== Clostridioides difficile rpsK (Small ribosomal subunit protein uS11) ==

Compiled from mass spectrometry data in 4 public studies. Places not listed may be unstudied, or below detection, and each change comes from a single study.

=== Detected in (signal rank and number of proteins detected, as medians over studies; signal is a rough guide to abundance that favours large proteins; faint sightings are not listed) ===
- cultured cells [rank 35 of 1600 (3 studies, 34 to 61)]
- cultured cells (Clostridioides difficile with Agathobacter rectalis) [rank 71 of 1700 (1 study)]
- spores [rank 620 of 1100 (1 study)]